== Proteins in exosomes released by p53-null human H1299 lung carcinoma cells [1-322 of 644] ==

H1299 is a human non-small cell lung carcinoma cell line that makes no p53 protein. The cells were grown in medium with heavy-isotope lysine and arginine (SILAC), so that their proteins could be told apart from those of cells expressing the gain-of-function p53 mutant R273H, which were grown in light medium and mixed with them before exosome isolation. Exosomes were collected from the conditioned medium by differential ultracentrifugation. These p53-null cells served as the reference for the R273H cells, and mutant p53 has been linked to altered exosome cargo and invasive behaviour.

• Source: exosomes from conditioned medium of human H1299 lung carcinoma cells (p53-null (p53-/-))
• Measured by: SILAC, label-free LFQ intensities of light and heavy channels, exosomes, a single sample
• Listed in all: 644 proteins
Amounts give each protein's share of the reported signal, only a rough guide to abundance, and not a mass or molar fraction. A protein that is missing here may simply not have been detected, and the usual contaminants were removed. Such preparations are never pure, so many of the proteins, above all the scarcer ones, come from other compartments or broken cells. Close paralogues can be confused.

{"gene": "VIM", "abundance (%)": 5.2}
{"gene": "HSPA8", "abundance (%)": 2.9}
{"gene": "UBB/RPS27A/UBA52", "abundance (%)": 2.7}
{"gene": "ITGA3", "abundance (%)": 2.7}
{"gene": "GAPDH", "abundance (%)": 2.7}
{"gene": "CD59", "abundance (%)": 1.9}
{"gene": "H4C1", "abundance (%)": 1.8}
{"gene": "ATP1A1", "abundance (%)": 1.8}
{"gene": "ITGB1", "abundance (%)": 1.7}
{"gene": "CFL1", "abundance (%)": 1.7}
{"gene": "EEF2", "abundance (%)": 1.4}
{"gene": "YWHAZ", "abundance (%)": 1.3}
{"gene": "ENO1", "abundance (%)": 1.2}
{"gene": "EEF1A1/EEF1A1P5", "abundance (%)": 1.1}
{"gene": "ALDOA", "abundance (%)": 1.1}
{"gene": "AHNAK", "abundance (%)": 1.1}
{"gene": "HSP90AA1", "abundance (%)": 1.1}
{"gene": "MSN", "abundance (%)": 1}
{"gene": "PDCD6IP", "abundance (%)": 1}
{"gene": "CALM1", "abundance (%)": 0.98}
{"gene": "YWHAE", "abundance (%)": 0.94}
{"gene": "CCN1", "abundance (%)": 0.92}
{"gene": "CD44", "abundance (%)": 0.89}
{"gene": "UTRN", "abundance (%)": 0.87}
{"gene": "MYH9", "abundance (%)": 0.86}
{"gene": "LMNA", "abundance (%)": 0.79}
{"gene": "SLC1A5", "abundance (%)": 0.76}
{"gene": "FLNA", "abundance (%)": 0.74}
{"gene": "MFGE8", "abundance (%)": 0.71}
{"gene": "EZR", "abundance (%)": 0.69}
{"gene": "CALR", "abundance (%)": 0.69}
{"gene": "HSPD1", "abundance (%)": 0.68}
{"gene": "ANXA1", "abundance (%)": 0.64}
{"gene": "YWHAB", "abundance (%)": 0.64}
{"gene": "HSPG2", "abundance (%)": 0.62}
{"gene": "NCL", "abundance (%)": 0.6}
{"gene": "ANXA2/ANXA2P2", "abundance (%)": 0.59}
{"gene": "NPM1", "abundance (%)": 0.56}
{"gene": "HSPB1", "abundance (%)": 0.54}
{"gene": "PDIA3", "abundance (%)": 0.54}
{"gene": "P4HB", "abundance (%)": 0.52}
{"gene": "FLNB", "abundance (%)": 0.52}
{"gene": "MVP", "abundance (%)": 0.52}
{"gene": "MT2A/MT1X/MT1G/…", "abundance (%)": 0.52}
{"gene": "SLC16A1", "abundance (%)": 0.51}
{"gene": "MARCKS", "abundance (%)": 0.5}
{"gene": "GNB1", "abundance (%)": 0.49}
{"gene": "WDR1", "abundance (%)": 0.49}
{"gene": "CTNNA1", "abundance (%)": 0.48}
{"gene": "GNAI2", "abundance (%)": 0.48}
{"gene": "FN1", "abundance (%)": 0.47}
{"gene": "HSPA1A", "abundance (%)": 0.47}
{"gene": "RPS19", "abundance (%)": 0.44}
{"gene": "SLC7A5", "abundance (%)": 0.44}
{"gene": "TXNDC5", "abundance (%)": 0.44}
{"gene": "IST1", "abundance (%)": 0.43}
{"gene": "VCL", "abundance (%)": 0.43}
{"gene": "HSP90B1", "abundance (%)": 0.41}
{"gene": "ITGAV", "abundance (%)": 0.4}
{"gene": "TGM2", "abundance (%)": 0.39}
{"gene": "TAGLN2", "abundance (%)": 0.39}
{"gene": "PGK1", "abundance (%)": 0.39}
{"gene": "RAB35", "abundance (%)": 0.38}
{"gene": "RPL13", "abundance (%)": 0.38}
{"gene": "FLNC", "abundance (%)": 0.38}
{"gene": "LGALS1", "abundance (%)": 0.37}
{"gene": "TPM4", "abundance (%)": 0.37}
{"gene": "PLEC", "abundance (%)": 0.36}
{"gene": "VCP", "abundance (%)": 0.35}
{"gene": "CD9", "abundance (%)": 0.35}
{"gene": "TSPAN4", "abundance (%)": 0.34}
{"gene": "MYL6", "abundance (%)": 0.33}
{"gene": "PKM", "abundance (%)": 0.33}
{"gene": "CD151", "abundance (%)": 0.31}
{"gene": "GNG5", "abundance (%)": 0.3}
{"gene": "GPI", "abundance (%)": 0.29}
{"gene": "MARCKSL1", "abundance (%)": 0.29}
{"gene": "ATP1B3", "abundance (%)": 0.29}
{"gene": "COTL1", "abundance (%)": 0.27}
{"gene": "EPHA2", "abundance (%)": 0.27}
{"gene": "ATP1B1", "abundance (%)": 0.27}
{"gene": "SNRPA", "abundance (%)": 0.26}
{"gene": "PTMA", "abundance (%)": 0.26}
{"gene": "IQGAP1", "abundance (%)": 0.26}
{"gene": "ANLN", "abundance (%)": 0.26}
{"gene": "GDI2", "abundance (%)": 0.25}
{"gene": "TKT", "abundance (%)": 0.25}
{"gene": "HSPA5", "abundance (%)": 0.25}
{"gene": "MDH2", "abundance (%)": 0.25}
{"gene": "RPL28", "abundance (%)": 0.24}
{"gene": "HNRNPA2B1", "abundance (%)": 0.24}
{"gene": "TALDO1", "abundance (%)": 0.23}
{"gene": "TXNRD1", "abundance (%)": 0.23}
{"gene": "HSP90AB1", "abundance (%)": 0.23}
{"gene": "TLN1", "abundance (%)": 0.23}
{"gene": "ANXA6", "abundance (%)": 0.23}
{"gene": "PCBP1", "abundance (%)": 0.22}
{"gene": "LDHA", "abundance (%)": 0.22}
{"gene": "HSPA9", "abundance (%)": 0.22}
{"gene": "CPNE8", "abundance (%)": 0.22}
{"gene": "CLIC4", "abundance (%)": 0.22}
{"gene": "AKAP12", "abundance (%)": 0.22}
{"gene": "ANPEP", "abundance (%)": 0.22}
{"gene": "DST", "abundance (%)": 0.22}
{"gene": "YWHAG", "abundance (%)": 0.21}
{"gene": "YWHAQ", "abundance (%)": 0.21}
{"gene": "CAVIN1", "abundance (%)": 0.21}
{"gene": "CAPZB", "abundance (%)": 0.21}
{"gene": "MYOF", "abundance (%)": 0.21}
{"gene": "CKAP4", "abundance (%)": 0.21}
{"gene": "SNAP23", "abundance (%)": 0.21}
{"gene": "KIF23", "abundance (%)": 0.2}
{"gene": "RPL6", "abundance (%)": 0.2}
{"gene": "GNB2", "abundance (%)": 0.2}
{"gene": "RPL4", "abundance (%)": 0.19}
{"gene": "TSG101", "abundance (%)": 0.19}
{"gene": "MPZL1", "abundance (%)": 0.19}
{"gene": "PFN1", "abundance (%)": 0.19}
{"gene": "FERMT2", "abundance (%)": 0.18}
{"gene": "CTNNB1", "abundance (%)": 0.18}
{"gene": "DNAJA1", "abundance (%)": 0.18}
{"gene": "RPL7A", "abundance (%)": 0.17}
{"gene": "PECAM1", "abundance (%)": 0.17}
{"gene": "RPL18A", "abundance (%)": 0.17}
{"gene": "NIBAN2", "abundance (%)": 0.17}
{"gene": "THBS1", "abundance (%)": 0.17}
{"gene": "PTGES3", "abundance (%)": 0.16}
{"gene": "CCT4", "abundance (%)": 0.16}
{"gene": "CCT8", "abundance (%)": 0.16}
{"gene": "NUDC", "abundance (%)": 0.16}
{"gene": "CAP1", "abundance (%)": 0.16}
{"gene": "RAB1A", "abundance (%)": 0.16}
{"gene": "DYNC1H1", "abundance (%)": 0.15}
{"gene": "CD63", "abundance (%)": 0.15}
{"gene": "CANX", "abundance (%)": 0.15}
{"gene": "YWHAH", "abundance (%)": 0.15}
{"gene": "EVA1B", "abundance (%)": 0.15}
{"gene": "SEPTIN7", "abundance (%)": 0.15}
{"gene": "MTHFD1", "abundance (%)": 0.15}
{"gene": "RACGAP1", "abundance (%)": 0.15}
{"gene": "CHMP1B", "abundance (%)": 0.15}
{"gene": "SLC29A1", "abundance (%)": 0.15}
{"gene": "H1-5", "abundance (%)": 0.15}
{"gene": "RPS18", "abundance (%)": 0.15}
{"gene": "EHD4", "abundance (%)": 0.15}
{"gene": "USP14", "abundance (%)": 0.15}
{"gene": "CTNND1", "abundance (%)": 0.14}
{"gene": "GSN", "abundance (%)": 0.14}
{"gene": "PLS3", "abundance (%)": 0.14}
{"gene": "YBX1", "abundance (%)": 0.14}
{"gene": "RACK1", "abundance (%)": 0.14}
{"gene": "FKBP4", "abundance (%)": 0.14}
{"gene": "LMNB1", "abundance (%)": 0.14}
{"gene": "RAN", "abundance (%)": 0.14}
{"gene": "STOM", "abundance (%)": 0.14}
{"gene": "H1-2/H1-4", "abundance (%)": 0.14}
{"gene": "TSPAN6", "abundance (%)": 0.14}
{"gene": "ZYX", "abundance (%)": 0.13}
{"gene": "RAB11B/RAB11A", "abundance (%)": 0.13}
{"gene": "NECTIN2", "abundance (%)": 0.13}
{"gene": "PRDX1", "abundance (%)": 0.13}
{"gene": "SPTBN1", "abundance (%)": 0.13}
{"gene": "RRAS2", "abundance (%)": 0.13}
{"gene": "HNRNPK", "abundance (%)": 0.13}
{"gene": "CPNE3", "abundance (%)": 0.13}
{"gene": "FASN", "abundance (%)": 0.13}
{"gene": "HNRNPM", "abundance (%)": 0.13}
{"gene": "CCT7", "abundance (%)": 0.13}
{"gene": "ITGA4", "abundance (%)": 0.13}
{"gene": "HNRNPA3", "abundance (%)": 0.13}
{"gene": "VDAC2", "abundance (%)": 0.13}
{"gene": "ACTG1", "abundance (%)": 0.12}
{"gene": "GNB4", "abundance (%)": 0.12}
{"gene": "CLTC", "abundance (%)": 0.12}
{"gene": "PLXNB2", "abundance (%)": 0.12}
{"gene": "NES", "abundance (%)": 0.12}
{"gene": "CORO1C", "abundance (%)": 0.12}
{"gene": "RRBP1", "abundance (%)": 0.12}
{"gene": "KRT18", "abundance (%)": 0.12}
{"gene": "GNG12", "abundance (%)": 0.11}
{"gene": "HNRNPU", "abundance (%)": 0.11}
{"gene": "HSPA4", "abundance (%)": 0.11}
{"gene": "PDIA4", "abundance (%)": 0.11}
{"gene": "RPL30", "abundance (%)": 0.11}
{"gene": "PDCD5", "abundance (%)": 0.11}
{"gene": "H3C15/H3C1/H3-3A/…", "abundance (%)": 0.11}
{"gene": "GOT2", "abundance (%)": 0.11}
{"gene": "ACLY", "abundance (%)": 0.11}
{"gene": "PPP2R1A", "abundance (%)": 0.11}
{"gene": "PVR", "abundance (%)": 0.11}
{"gene": "ANXA5", "abundance (%)": 0.1}
{"gene": "DDX3X", "abundance (%)": 0.1}
{"gene": "STIP1", "abundance (%)": 0.099}
{"gene": "RPSA", "abundance (%)": 0.099}
{"gene": "PSMA6", "abundance (%)": 0.098}
{"gene": "RELL1", "abundance (%)": 0.098}
{"gene": "CCT2", "abundance (%)": 0.097}
{"gene": "SCRIB", "abundance (%)": 0.097}
{"gene": "CNP", "abundance (%)": 0.095}
{"gene": "UBA1", "abundance (%)": 0.095}
{"gene": "GANAB", "abundance (%)": 0.094}
{"gene": "BASP1", "abundance (%)": 0.094}
{"gene": "NT5E", "abundance (%)": 0.092}
{"gene": "DNAJC5", "abundance (%)": 0.091}
{"gene": "PHB1", "abundance (%)": 0.091}
{"gene": "HMGA1", "abundance (%)": 0.09}
{"gene": "RPL31", "abundance (%)": 0.088}
{"gene": "DBN1", "abundance (%)": 0.088}
{"gene": "PEBP1", "abundance (%)": 0.087}
{"gene": "CDCP1", "abundance (%)": 0.087}
{"gene": "SDC4", "abundance (%)": 0.086}
{"gene": "UBE2N/UBE2NL", "abundance (%)": 0.086}
{"gene": "CHMP2A", "abundance (%)": 0.085}
{"gene": "SEPTIN2", "abundance (%)": 0.084}
{"gene": "VDAC1", "abundance (%)": 0.084}
{"gene": "KIF5B", "abundance (%)": 0.082}
{"gene": "CALD1", "abundance (%)": 0.082}
{"gene": "SRSF3", "abundance (%)": 0.081}
{"gene": "CCT3", "abundance (%)": 0.081}
{"gene": "RPL17", "abundance (%)": 0.079}
{"gene": "RHOG", "abundance (%)": 0.079}
{"gene": "EPRS1", "abundance (%)": 0.079}
{"gene": "RPL35A", "abundance (%)": 0.079}
{"gene": "PACSIN3", "abundance (%)": 0.079}
{"gene": "RNH1", "abundance (%)": 0.078}
{"gene": "RAD23B/RAD23A", "abundance (%)": 0.078}
{"gene": "COPA", "abundance (%)": 0.077}
{"gene": "PSMD2", "abundance (%)": 0.077}
{"gene": "SND1", "abundance (%)": 0.077}
{"gene": "SLC39A14", "abundance (%)": 0.075}
{"gene": "TPD52L2", "abundance (%)": 0.075}
{"gene": "ERP29", "abundance (%)": 0.074}
{"gene": "UAP1", "abundance (%)": 0.074}
{"gene": "DPYSL2", "abundance (%)": 0.072}
{"gene": "RALY", "abundance (%)": 0.072}
{"gene": "CFL2", "abundance (%)": 0.072}
{"gene": "G6PD", "abundance (%)": 0.072}
{"gene": "IFI16", "abundance (%)": 0.071}
{"gene": "TFRC", "abundance (%)": 0.071}
{"gene": "ATP5F1A", "abundance (%)": 0.07}
{"gene": "PPIB", "abundance (%)": 0.07}
{"gene": "RDX", "abundance (%)": 0.07}
{"gene": "ATP2A2", "abundance (%)": 0.069}
{"gene": "ARPC5", "abundance (%)": 0.068}
{"gene": "ATP5F1D", "abundance (%)": 0.068}
{"gene": "HSPE1", "abundance (%)": 0.067}
{"gene": "RFTN1", "abundance (%)": 0.067}
{"gene": "CALU", "abundance (%)": 0.066}
{"gene": "HNRNPC", "abundance (%)": 0.065}
{"gene": "PA2G4", "abundance (%)": 0.065}
{"gene": "VWF", "abundance (%)": 0.064}
{"gene": "ENG", "abundance (%)": 0.064}
{"gene": "EFHD2", "abundance (%)": 0.064}
{"gene": "DDAH2", "abundance (%)": 0.063}
{"gene": "ATP5PB", "abundance (%)": 0.062}
{"gene": "CSRP1", "abundance (%)": 0.061}
{"gene": "CDC37", "abundance (%)": 0.061}
{"gene": "PSMA3", "abundance (%)": 0.061}
{"gene": "TWF1", "abundance (%)": 0.06}
{"gene": "VAMP3/VAMP2", "abundance (%)": 0.06}
{"gene": "FMNL2", "abundance (%)": 0.059}
{"gene": "HNRNPA1/HNRNPA1L2", "abundance (%)": 0.058}
{"gene": "CHMP1A", "abundance (%)": 0.058}
{"gene": "VTA1", "abundance (%)": 0.057}
{"gene": "PCBP2", "abundance (%)": 0.057}
{"gene": "ETF1", "abundance (%)": 0.057}
{"gene": "ITGA6", "abundance (%)": 0.056}
{"gene": "AP2A1/AP2A2", "abundance (%)": 0.056}
{"gene": "PPIA", "abundance (%)": 0.055}
{"gene": "PRKCSH", "abundance (%)": 0.055}
{"gene": "ARRDC1", "abundance (%)": 0.054}
{"gene": "PKP2", "abundance (%)": 0.054}
{"gene": "EIF2S2", "abundance (%)": 0.054}
{"gene": "SET", "abundance (%)": 0.054}
{"gene": "CHMP2B", "abundance (%)": 0.054}
{"gene": "SH3GL1", "abundance (%)": 0.054}
{"gene": "EIF4A1/EIF4A2", "abundance (%)": 0.053}
{"gene": "HSPH1", "abundance (%)": 0.053}
{"gene": "RAB7A", "abundance (%)": 0.053}
{"gene": "SEPTIN11", "abundance (%)": 0.053}
{"gene": "PLOD2", "abundance (%)": 0.052}
{"gene": "PSMA1", "abundance (%)": 0.052}
{"gene": "EIF3L", "abundance (%)": 0.052}
{"gene": "MAP4", "abundance (%)": 0.052}
{"gene": "CRIP2", "abundance (%)": 0.052}
{"gene": "SPTAN1", "abundance (%)": 0.052}
{"gene": "SNRPD2", "abundance (%)": 0.051}
{"gene": "RPN1", "abundance (%)": 0.05}
{"gene": "BCAP31", "abundance (%)": 0.049}
{"gene": "USP5", "abundance (%)": 0.047}
{"gene": "FLOT2", "abundance (%)": 0.046}
{"gene": "CNN3", "abundance (%)": 0.046}
{"gene": "PABPC1/PABPC3", "abundance (%)": 0.046}
{"gene": "SERPINH1", "abundance (%)": 0.046}
{"gene": "SLC25A3", "abundance (%)": 0.045}
{"gene": "PSMD13", "abundance (%)": 0.045}
{"gene": "PICALM", "abundance (%)": 0.045}
{"gene": "CACNA2D1", "abundance (%)": 0.045}
{"gene": "RPL12", "abundance (%)": 0.045}
{"gene": "RP2", "abundance (%)": 0.045}
{"gene": "IMMT", "abundance (%)": 0.044}
{"gene": "SLC4A7", "abundance (%)": 0.044}
{"gene": "NSFL1C", "abundance (%)": 0.044}
{"gene": "PHB2", "abundance (%)": 0.044}
{"gene": "CAPZA1", "abundance (%)": 0.044}
{"gene": "NQO1", "abundance (%)": 0.044}
{"gene": "XRCC6", "abundance (%)": 0.044}
{"gene": "SFPQ", "abundance (%)": 0.043}
{"gene": "RANGAP1", "abundance (%)": 0.043}
{"gene": "MME", "abundance (%)": 0.043}
{"gene": "ARHGDIB", "abundance (%)": 0.043}
{"gene": "STRAP", "abundance (%)": 0.042}
{"gene": "ERH", "abundance (%)": 0.042}
{"gene": "OLA1", "abundance (%)": 0.042}
{"gene": "RANBP1/PKIB", "abundance (%)": 0.042}
{"gene": "PSMA4", "abundance (%)": 0.041}
{"gene": "SRSF8/SRSF2", "abundance (%)": 0.041}
{"gene": "RPA1", "abundance (%)": 0.041}
{"gene": "TUBB6", "abundance (%)": 0.041}
{"gene": "DSG2", "abundance (%)": 0.041}
{"gene": "PRDX3", "abundance (%)": 0.041}
{"gene": "HDGF", "abundance (%)": 0.041}

Values are each protein's percentage share of the total signal, not absolute amounts. Well-known exosome cargo is prominent, including HSC70 (HSPA8), ALIX (PDCD6IP), lactadherin (MFGE8), CD59, CD44 and integrin alpha-3/beta-1, alongside cytoskeletal and glycolytic proteins such as vimentin, cofilin, GAPDH and enolase. A 100,000 g pellet can also hold other small vesicles and protein aggregates, so not every protein listed need be exosomal.